== Chlamydomonas reinhardtii CHLRE_10g439350v5 (Uncharacterized protein) ==

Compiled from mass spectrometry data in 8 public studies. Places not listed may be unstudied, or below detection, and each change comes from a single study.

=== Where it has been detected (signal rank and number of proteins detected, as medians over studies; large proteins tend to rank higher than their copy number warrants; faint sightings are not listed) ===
- cultured cells; #2000 of 4500 (6 studies, 1700 to 3300)

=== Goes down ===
- very low CO2 (24 h) vs high CO2, in wild type [Chlamydomonas reinhardtii CC-4349 cells grown photoautotrophically]: 2× (n=6)

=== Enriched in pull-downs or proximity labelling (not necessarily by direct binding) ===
- HA-tagged uL5 pull-down (chloramphenicol) vs untagged control pull-down [anti-HA pull-downs from Chlamydomonas reinhardtii cells]: quantified only in uL5 chloramphenicol (n=3)